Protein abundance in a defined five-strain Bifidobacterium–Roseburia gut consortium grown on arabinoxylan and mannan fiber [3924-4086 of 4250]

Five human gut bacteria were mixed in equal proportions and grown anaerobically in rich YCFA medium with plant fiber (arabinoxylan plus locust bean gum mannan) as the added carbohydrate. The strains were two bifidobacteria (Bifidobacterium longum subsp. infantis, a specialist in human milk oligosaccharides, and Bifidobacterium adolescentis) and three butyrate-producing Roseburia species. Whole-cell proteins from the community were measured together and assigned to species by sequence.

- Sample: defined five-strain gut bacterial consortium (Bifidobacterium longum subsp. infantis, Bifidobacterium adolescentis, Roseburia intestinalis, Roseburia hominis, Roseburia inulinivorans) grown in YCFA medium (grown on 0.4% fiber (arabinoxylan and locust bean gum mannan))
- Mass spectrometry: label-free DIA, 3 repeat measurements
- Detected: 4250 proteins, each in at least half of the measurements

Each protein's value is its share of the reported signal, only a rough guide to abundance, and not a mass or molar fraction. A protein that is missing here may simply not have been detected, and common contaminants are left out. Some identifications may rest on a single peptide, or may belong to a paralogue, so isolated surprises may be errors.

RIL182_03936 (Uncharacterized protein) from Roseburia intestinalis: 1.6 ppm; BAD_0719 (HIT domain-containing protein) from Bifidobacterium adolescentis: 1.6 ppm; rimM (Ribosome maturation factor RimM) from Bifidobacterium longum: 1.6 ppm; RHOM_12770 (Alpha-amylase) from Roseburia hominis: 1.6 ppm; RHOM_10005 (16S rRNA (cytosine(967)-C(5))-methyltransferase) from Roseburia hominis: 1.6 ppm; RHOM_07695 (Cell shape-determining protein MreC) from Roseburia hominis: 1.6 ppm; C0FTP2 (DNA-binding helix-turn-helix protein) from Roseburia inulinivorans: 1.6 ppm; cmk_2 (Cytidylate kinase) from Roseburia intestinalis: 1.6 ppm; RHOM_06280 (Lipoprotein) from Roseburia hominis: 1.6 ppm; BAD_1065 (ABC transport system integral membrane protein) from Bifidobacterium adolescentis: 1.5 ppm; Blon_0116 (ferredoxin--NADP(+) reductase) from Bifidobacterium longum: 1.5 ppm; Blon_0093 (UPF0145 protein Blon_0093/BLIJ_0092) from Bifidobacterium longum: 1.5 ppm; RIL182_02238 (Major tail tube protein) from Roseburia intestinalis: 1.5 ppm; BAD_0768 (Possible alpha beta hydrolase) from Bifidobacterium adolescentis: 1.5 ppm; RIL182_03424 (DUF308 domain-containing protein) from Roseburia intestinalis: 1.5 ppm; A0AAQ2Z8N8 (Regulatory protein SoxS) from Roseburia intestinalis: 1.5 ppm; BAD_1094 (Probable solute-binding protein of ABC transporter for peptides) from Bifidobacterium adolescentis: 1.5 ppm; RHOM_04545 (LacI family transcriptional regulator) from Roseburia hominis: 1.5 ppm; RHOM_11495 (ECF transporter S component) from Roseburia hominis: 1.5 ppm; hrdB (RNA polymerase sigma factor SigA) from Bifidobacterium adolescentis: 1.5 ppm; hypBA1_2 (Non-reducing end beta-L-arabinofuranosidase) from Roseburia intestinalis: 1.5 ppm.
coaD (Phosphopantetheine adenylyltransferase) from Bifidobacterium longum: 1.5 ppm; axe1-6A_1 (Carbohydrate acetyl esterase/feruloyl esterase) from Roseburia intestinalis: 1.5 ppm; RHOM_06920 (Flagellar basal body rod protein FlgB) from Roseburia hominis: 1.5 ppm; yxjG_1 (Cobalamin-independent methionine synthase MetE C-terminal/archaeal domain-containing protein) from Bifidobacterium adolescentis: 1.5 ppm; BAD_1152 (Possible solute binding protein of ABC transporter) from Bifidobacterium adolescentis: 1.5 ppm; dapD (2,3,4,5-tetrahydropyridine-2,6-dicarboxylate N-succinyltransferase) from Bifidobacterium adolescentis: 1.5 ppm; RIL182_03188 (DUF4367 domain-containing protein) from Roseburia intestinalis: 1.5 ppm; RHOM_08420 (Oxaloacetate decarboxylase (Na(+) extruding)) from Roseburia hominis: 1.5 ppm; ptsG (Glucose-specific II BC component) from Bifidobacterium adolescentis: 1.5 ppm; RIL182_03029 (Branched-chain amino acid ABC transporter, permease protein) from Roseburia intestinalis: 1.5 ppm; murE (UDP-N-acetylmuramoylalanyl-D-glutamate--2,6-diaminopimelate ligase) from Bifidobacterium adolescentis: 1.5 ppm; Blon_1873 (Thiamine biosynthesis protein ThiS) from Bifidobacterium longum: 1.5 ppm; Blon_2491 (Thioredoxin reductase) from Bifidobacterium longum: 1.5 ppm; RHOM_09005 (Precorrin-6Y C(5,15)-methyltransferase) from Roseburia hominis: 1.5 ppm; prsA2 (Ribose-phosphate pyrophosphokinase) from Bifidobacterium adolescentis: 1.5 ppm; Blon_0262 (Protein often found in actinomycetes clustered with signal peptidase and/or RNaseHII) from Bifidobacterium longum: 1.5 ppm; RHOM_15090 (Nucleotidyl transferase AbiEii/AbiGii toxin family protein) from Roseburia hominis: 1.5 ppm; argC (N-acetyl-gamma-glutamyl-phosphate reductase) from Bifidobacterium longum: 1.4 ppm; Blon_1742 (GTP cyclohydrolase 1 type 2 homolog) from Bifidobacterium longum: 1.4 ppm; RHOM_08575 (Methyl-accepting chemotaxis protein) from Roseburia hominis: 1.4 ppm; Blon_1439 (Aminotransferase, class I and II) from Bifidobacterium longum: 1.4 ppm.
Blon_2148 (phosphoserine transaminase) from Bifidobacterium longum: 1.4 ppm; ptpA (protein-tyrosine-phosphatase) from Bifidobacterium adolescentis: 1.4 ppm; RIL182_02163 (Replication initiation factor) from Roseburia intestinalis: 1.4 ppm; der (Multifunctional fusion protein) from Bifidobacterium longum: 1.4 ppm; parB (Probable chromosome partitioning protein) from Bifidobacterium adolescentis: 1.4 ppm; Blon_0601 (Oxidoreductase domain protein) from Bifidobacterium longum: 1.4 ppm; fliL (Flagellar protein FliL) from Roseburia intestinalis: 1.4 ppm; pbpD (Penicillin-binding protein 1A) from Roseburia intestinalis: 1.4 ppm; RHOM_01415 (Uncharacterized protein) from Roseburia hominis: 1.4 ppm; yibK (Putative tRNA (cytidine(34)-2'-O)-methyltransferase) from Bifidobacterium adolescentis: 1.4 ppm; Blon_2140 (protein-tyrosine-phosphatase) from Bifidobacterium longum: 1.4 ppm; Blon_0794 (Phosphomethylpyrimidine kinase) from Bifidobacterium longum: 1.4 ppm; leuB (3-isopropylmalate dehydrogenase) from Bifidobacterium longum: 1.4 ppm; RIL182_03130 (ABC transporter, solute-binding protein) from Roseburia intestinalis: 1.4 ppm; RHOM_10950 (Beta-galactosidase) from Roseburia hominis: 1.4 ppm; RHOM_11935 (Glycosyl transferase family 2) from Roseburia hominis: 1.4 ppm; purA (Adenylosuccinate synthetase) from Bifidobacterium adolescentis: 1.4 ppm; murC (UDP-N-acetylmuramate--L-alanine ligase) from Bifidobacterium longum: 1.4 ppm; RIL182_02724 (Transposase, IS4 family) from Roseburia intestinalis: 1.4 ppm; pdeB (Cyclic di-GMP phosphodiesterase PdeB) from Roseburia intestinalis: 1.4 ppm; BAD_1346 (NAD(+) diphosphatase) from Bifidobacterium adolescentis: 1.4 ppm.
RHOM_14165 (Methyl-accepting chemotaxis sensory transducer with Cache sensor) from Roseburia hominis: 1.4 ppm; uvrA (UvrABC system protein A) from Bifidobacterium adolescentis: 1.4 ppm; Blon_1979 (Ferric uptake regulator, Fur family) from Bifidobacterium longum: 1.4 ppm; Blon_2021 (Extracellular solute-binding protein, family 3) from Bifidobacterium longum: 1.4 ppm; RIL182_00146 (Transporter) from Roseburia intestinalis: 1.4 ppm; yehU_2 (histidine kinase) from Roseburia intestinalis: 1.4 ppm; RHOM_02980 (Binding-protein-dependent transport systems inner membrane component) from Roseburia hominis: 1.4 ppm; RHOM_07790 (Uncharacterized protein) from Roseburia hominis: 1.4 ppm; radA (DNA repair protein RadA) from Bifidobacterium adolescentis: 1.3 ppm; RHOM_01080 (HtrA-like serine protease (With PDZ domain)) from Roseburia hominis: 1.3 ppm; Blon_0646 (exo-alpha-sialidase) from Bifidobacterium longum: 1.3 ppm; BAD_1505 (Possible glycosyltransferase) from Bifidobacterium adolescentis: 1.3 ppm; yfiN_2 (Diguanylate cyclase (GGDEF) domain protein) from Roseburia intestinalis: 1.3 ppm; Blon_1716 (SPOR domain-containing protein) from Bifidobacterium longum: 1.3 ppm; rsmH (Ribosomal RNA small subunit methyltransferase H) from Bifidobacterium longum: 1.3 ppm; BAD_1462 (DNA recombination protein RmuC) from Bifidobacterium adolescentis: 1.3 ppm; C7G8B3 (Uncharacterized protein) from Roseburia intestinalis: 1.3 ppm; leuS (Leucine--tRNA ligase) from Bifidobacterium adolescentis: 1.3 ppm; BAD_1273 (CobQ/CobB/MinD/ParA nucleotide binding domain-containing protein) from Bifidobacterium adolescentis: 1.3 ppm; Blon_0090 (Flavin-nucleotide-binding protein) from Bifidobacterium longum: 1.3 ppm; Blon_2143 (OsmC family protein) from Bifidobacterium longum: 1.3 ppm.
Blon_1449 (Amidohydrolase) from Bifidobacterium longum: 1.3 ppm; Blon_1939 (Glyoxalase/bleomycin resistance protein/dioxygenase) from Bifidobacterium longum: 1.3 ppm; ROSEINA2194_01403 (Phosphoribosylformylglycinamidine synthase) from Roseburia inulinivorans: 1.3 ppm; C0FN91 (Stage 0 sporulation protein A homolog) from Roseburia inulinivorans: 1.3 ppm; RIL182_03297 (Uncharacterized protein) from Roseburia intestinalis: 1.3 ppm; BAD_0239 (Ribonuclease E) from Bifidobacterium adolescentis: 1.3 ppm; RHOM_07940 (PilZ domain-containing protein) from Roseburia hominis: 1.3 ppm; murT (Lipid II isoglutaminyl synthase (glutamine-hydrolyzing) subunit MurT) from Bifidobacterium adolescentis: 1.3 ppm; splB (Spore photoproduct lyase) from Roseburia intestinalis: 1.3 ppm; RHOM_12065 (SGNH/GDSL hydrolase family protein) from Roseburia hominis: 1.3 ppm; RIL182_03427 (Calcium-transporting ATPase 1) from Roseburia intestinalis: 1.3 ppm; Blon_2088 (ABC transporter) from Bifidobacterium longum: 1.3 ppm; Blon_0315 (Thioredoxin) from Bifidobacterium longum: 1.3 ppm; RHOM_05910 (Nitrous oxide-stimulated promoter family protein) from Roseburia hominis: 1.3 ppm; BAD_1159 (DivIVA domain-containing protein) from Bifidobacterium adolescentis: 1.3 ppm; RIL182_02585 (DUF1848 domain-containing protein) from Roseburia intestinalis: 1.2 ppm; prfB (Peptide chain release factor 2) from Bifidobacterium adolescentis: 1.2 ppm; Blon_2452 (L-threonine dehydratase catabolic TdcB) from Bifidobacterium longum: 1.2 ppm; murB (UDP-N-acetylenolpyruvoylglucosamine reductase) from Bifidobacterium longum: 1.2 ppm; RIL182_03084 (Spore protein YkvP/CgeB glycosyl transferase-like domain-containing protein) from Roseburia intestinalis: 1.2 ppm; RHOM_14780 (Glycogen debranching enzyme GlgX) from Roseburia hominis: 1.2 ppm.
Blon_1482 (Glutamate synthase (Ferredoxin)) from Bifidobacterium longum: 1.2 ppm; BAD_0572 (UspA domain-containing protein) from Bifidobacterium adolescentis: 1.2 ppm; folC (tetrahydrofolate synthase) from Bifidobacterium adolescentis: 1.2 ppm; infC (Translation initiation factor IF-3) from Bifidobacterium adolescentis: 1.2 ppm; RHOM_16810 (Filamentation induced by cAMP protein Fic) from Roseburia hominis: 1.2 ppm; RHOM_05615 (Stage 0 sporulation protein A homolog) from Roseburia hominis: 1.2 ppm; RHOM_12990 (Putative type III restriction-modification enzyme, helicase subunit fused to restriction endonuclease-like domain protein) from Roseburia hominis: 1.2 ppm; BAD_0712 (Probable ATP binding protein of ABC transporter) from Bifidobacterium adolescentis: 1.2 ppm; BAD_1383 (Polysaccharide pyruvyl transferase domain-containing protein) from Bifidobacterium adolescentis: 1.2 ppm; Blon_2251 (Aminotransferase, class I and II) from Bifidobacterium longum: 1.2 ppm; BAD_0150 (LacI-type transcriptional regulator) from Bifidobacterium adolescentis: 1.2 ppm; RIL182_01325 (TnpV protein) from Roseburia intestinalis: 1.2 ppm; bglB_4 (Glycosyl hydrolase family 3 N-terminal domain protein) from Roseburia intestinalis: 1.2 ppm; RHOM_04350 (N-acetyltransferase domain-containing protein) from Roseburia hominis: 1.2 ppm; RHOM_01380 (HTH tetR-type domain-containing protein) from Roseburia hominis: 1.2 ppm; Blon_0785 (Membrane lipoprotein lipid attachment site) from Bifidobacterium longum: 1.2 ppm; epsD_2 (Glycosyltransferase EpsD) from Roseburia intestinalis: 1.2 ppm; RHOM_03325 (Transcriptional regulator (LacI family) protein) from Roseburia hominis: 1.2 ppm; RHOM_10165 (Methyl-accepting chemotaxis sensory transducer) from Roseburia hominis: 1.2 ppm; RIL182_01077 (Peptidoglycan binding-like domain-containing protein) from Roseburia intestinalis: 1.2 ppm; RHOM_11820 (Lipoprotein) from Roseburia hominis: 1.2 ppm.
RHOM_01410 (Exonuclease domain-containing protein) from Roseburia hominis: 1.2 ppm; RHOM_12450 (Flagellar protein FlgJ N-terminal domain-containing protein) from Roseburia hominis: 1.2 ppm; RHOM_13915 (Methylated-DNA--protein-cysteine methyltransferase) from Roseburia hominis: 1.1 ppm; BAD_0007 (DUF3566 domain-containing protein) from Bifidobacterium adolescentis: 1.1 ppm; queE_2 (7-carboxy-7-deazaguanine synthase) from Roseburia intestinalis: 1.1 ppm; RIL182_01679 (Uncharacterized protein) from Roseburia intestinalis: 1.1 ppm; Blon_2323 (Dihydroorotate dehydrogenase) from Bifidobacterium longum: 1.1 ppm; RIL182_00707 (LysM domain-containing protein) from Roseburia intestinalis: 1.1 ppm; BAD_0854 (Carboxymuconolactone decarboxylase) from Bifidobacterium adolescentis: 1.1 ppm; Blon_0355 (Cell division protein) from Bifidobacterium longum: 1.1 ppm; lysA (Diaminopimelate decarboxylase) from Bifidobacterium adolescentis: 1.1 ppm; RIL182_03644 (Uncharacterized protein) from Roseburia intestinalis: 1.1 ppm; RHOM_13000 (DNA 3'-5' helicase) from Roseburia hominis: 1.1 ppm; RHOM_12675 (YkgJ family cysteine cluster protein) from Roseburia hominis: 1.1 ppm; ywbC (VOC domain-containing protein) from Bifidobacterium adolescentis: 1.1 ppm; A0AAQ2Z841 (Defective protein IntQ) from Roseburia intestinalis: 1.1 ppm; BAD_1184 (CRISPR-associated protein_CT1133) from Bifidobacterium adolescentis: 1.1 ppm; RHOM_13025 (Nudix hydrolase domain-containing protein) from Roseburia hominis: 1.1 ppm; Blon_2453 (Alpha amylase, catalytic region) from Bifidobacterium longum: 1.1 ppm; RHOM_04800 (DUF4317 family protein) from Roseburia hominis: 1.1 ppm; RHOM_00425 (Helicase SNF2 family protein) from Roseburia hominis: 1.1 ppm.
Blon_0650 (ABC transporter related) from Bifidobacterium longum: 1.1 ppm; Blon_2075 (Alpha/beta hydrolase fold protein) from Bifidobacterium longum: 1.1 ppm; C7G5W2 (Phosphate-import permease protein PhnE) from Roseburia intestinalis: 1.1 ppm; rsmA (Ribosomal RNA small subunit methyltransferase A) from Bifidobacterium longum: 1.1 ppm; BAD_0268 (Laccase domain-containing protein) from Bifidobacterium adolescentis: 1.1 ppm; proA (Gamma-glutamyl phosphate reductase) from Bifidobacterium longum: 1.1 ppm; asnH (asparagine synthase (glutamine-hydrolyzing)) from Bifidobacterium adolescentis: 1.1 ppm; rbfA (Ribosome-binding factor A) from Bifidobacterium longum: 1.1 ppm; RIL182_01352 (DUF4316 domain-containing protein) from Roseburia intestinalis: 1.1 ppm; Blon_0096 (ThiJ/PfpI domain protein) from Bifidobacterium longum: 1.1 ppm; BAD_1015 (Phospholipid/glycerol acyltransferase domain-containing protein) from Bifidobacterium adolescentis: 1.1 ppm; RIL182_01153 (Threonine/serine exporter-like N-terminal domain-containing protein) from Roseburia intestinalis: 1.1 ppm; msbA_5 (ABC transporter, ATP-binding protein) from Roseburia intestinalis: 1.1 ppm; RHOM_08980 (Ferric enterobactin transport ATP-binding protein fepC) from Roseburia hominis: 1.1 ppm; zwf2 (Glucose-6-phosphate 1-dehydrogenase) from Bifidobacterium adolescentis: 1 ppm; RIL182_00971 (Uncharacterized protein) from Roseburia intestinalis: 1 ppm.